# Endogenous peptides in blood plasma of SARS-CoV-2-negative hospital controls (human)

Citrated blood plasma was taken from hospital-enrolled people who tested negative for SARS-CoV-2 by RT-PCR and had no comorbidities. They served as controls in a study of COVID-19 patients. Naturally occurring low-molecular-weight peptides were captured on an anion-exchange resin, heated to release peptides stuck to abundant carrier proteins, desalted and identified by LC-MS/MS. Each peptide is assigned to the protein it was cut from.

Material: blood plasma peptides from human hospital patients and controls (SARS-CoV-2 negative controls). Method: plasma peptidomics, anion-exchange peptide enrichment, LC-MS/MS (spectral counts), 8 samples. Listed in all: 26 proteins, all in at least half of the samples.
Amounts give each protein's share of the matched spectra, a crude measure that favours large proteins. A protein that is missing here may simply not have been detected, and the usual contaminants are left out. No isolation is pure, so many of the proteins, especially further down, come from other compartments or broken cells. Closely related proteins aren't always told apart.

Albumin (ALB) [P02768]: 22%, usual location: secreted; Alpha-1-antitrypsin (SERPINA1) [P01009]: 20%, usual location: secreted and endoplasmic reticulum; Complement C3 (C3) [P01024]: 9.2%, usual location: secreted and cell surface; Complement C4-A (C4A) [P0C0L4]: 8.9%, usual location: secreted and synapse; Apolipoprotein A-I (APOA1) [P02647]: 8%, usual location: secreted; Fibrinogen alpha chain (FGA) [P02671]: 6.5%, usual location: secreted; Transthyretin (TTR) [P02766]: 3.4%, usual location: secreted and cytoplasm; Apolipoprotein C-III (APOC3) [P02656]: 3.2%, usual location: secreted; Haptoglobin (HP) [P00738]: 2.5%, usual location: secreted; Apolipoprotein C-II (APOC2) [P02655]: 1.8%, usual location: secreted; Clusterin (CLU) [P10909]: 1.7%, usual location: secreted and cytoplasm; Fibrinogen beta chain (FGB) [P02675]: 1.4%, usual location: secreted; Inter-alpha-trypsin inhibitor heavy chain H1 (ITIH1) [P19827]: 1.3%, usual location: secreted; Inter-alpha-trypsin inhibitor heavy chain H2 (ITIH2) [P19823]: 1.2%, usual location: secreted; SH3 domain-binding glutamic acid-rich-like protein 3 (SH3BGRL3) [Q9H299]: 0.92%, usual location: cytoplasm and cytosol; Fibrinogen gamma chain (FGG) [P02679]: 0.84%, usual location: secreted; Complement factor B (CFB) [P00751]: 0.79%, usual location: secreted and cell surface; Apolipoprotein A-II (APOA2) [P02652]: 0.73%, usual location: secreted; Ceruloplasmin (CP) [P00450]: 0.73%, usual location: secreted; Thymosin beta-4 (TMSB4X) [P62328]: 0.68%, usual location: cytoplasm and cytoskeleton; Plasminogen (PLG) [P00747]: 0.64%, usual location: secreted; Apolipoprotein E (APOE) [P02649]: 0.53%, usual location: secreted and extracellular space; Angiotensinogen (AGT) [P01019]: 0.48%, usual location: secreted; Alpha-2-macroglobulin (A2M) [P01023]: 0.4%, usual location: secreted; Heparin cofactor 2 (SERPIND1) [P05546]: 0.37%; Alpha-1-antichymotrypsin (SERPINA3) [P01011]: 0.37%, usual location: secreted.

Fragments of the classic abundant plasma proteins lead the list: albumin, alpha-1-antitrypsin, complement C3 and C4, and apolipoprotein A-I, with fibrinogen chains also represented. The values are percentage shares of the total spectral counts grouped by parent protein, not amounts. A protein's share therefore depends on how readily it is cleaved as well as on its level in plasma. Thymosin beta-4 and SH3BGRL3 peptides probably come from platelets or other blood cells.